# Zmat1 (Zinc finger matrin-type protein 1), Mus musculus

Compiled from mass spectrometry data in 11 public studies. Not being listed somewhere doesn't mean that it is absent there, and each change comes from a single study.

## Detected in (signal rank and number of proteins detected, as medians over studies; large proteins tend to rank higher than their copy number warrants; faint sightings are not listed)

- retina; no. 4200 of 7700 (1 study)
- testis; no. 4900 of 9600 (2 studies, 4100 to 5800)
- spermatocytes; no. 4400 of 7000 (1 study)
- ovary; no. 4900 of 7900 (1 study)
- CD8+ T cells; no. 5300 of 7700 (1 study)
- MIN6 cells; no. 5700 of 8300 (1 study)

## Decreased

- B cells purified from lymph nodes of adult C57BL/6 mice; anti-CD40 (40 h) vs naive: 8.8-fold (n=3)
- B cells purified from lymph nodes of adult C57BL/6 mice; anti-CD40 + IL-4 (40 h) vs naive: 1.8-fold (n=3)
- B cells purified from lymph nodes of adult C57BL/6 mice; anti-IgM + anti-CD40 + IL-4 (40 h) vs naive: 3.3-fold (n=3)
- B cells purified from lymph nodes of adult C57BL/6 mice; anti-IgM + IL-4 (40 h) vs naive: 2.7-fold (n=3)
- sorted male germ cells from mouse testis; zygotene vs leptotene spermatocytes: 4.4-fold (n=3)

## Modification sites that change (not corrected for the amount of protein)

- S162 phosphorylation (Q3V0C1): ULK1/ULK2 double knockout mouse embryonic fibroblasts; HBSS starvation (1 h) vs fed DMEM, in ULK1-re-expressing cells: 2-fold lower (n=5)
- S179 phosphorylation (Q3V0C1): mouse Ba/F3 pro-B cells expressing JAK2; JAK2 V617F vs wild-type JAK2, both untreated: 4.1-fold higher (n=4)
- S198 phosphorylation (Q3V0C1): mouse 3T3-L1 adipocytes differentiated in culture; insulin (100 nM, 10 min) vs no insulin, in dexamethasone-treated cells: 57-fold higher (n=4)